TEX15, Testis-expressed protein 15, Homo sapiens

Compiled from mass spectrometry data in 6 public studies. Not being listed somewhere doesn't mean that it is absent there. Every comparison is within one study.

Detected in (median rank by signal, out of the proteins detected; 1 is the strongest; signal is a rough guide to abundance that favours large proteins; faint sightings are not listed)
- low-grade serous ovarian carcinoma cell lines [#2000 of 5500 (1 study)]
- esophageal epithelium [#1700 of 2500 (1 study)]
- heart left ventricle [#1700 of 2500 (1 study)]

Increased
- osteogenic induction for 14 days vs growth medium (day 0), control shRNA cells, in human ASC/TERT1 adipose-derived mesenchymal stem cells carrying a control shRNA vector: 2.1-fold (n=3)

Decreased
- iPSC 201B7 vs parental dermal fibroblasts, in human induced pluripotent stem cells 201B7 vs human dermal fibroblasts HDF1388 in culture: quantified only in Fibroblasts (n=3)

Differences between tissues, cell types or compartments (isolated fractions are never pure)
- density fraction 7 (mitochondria-enriched EVs) vs fraction 4 (endo-lysosomal-enriched EVs), in extracellular vesicles isolated by density gradient from postmortem brain tissue of individuals with Alzheimer's disease: 3.9-fold higher (n=8)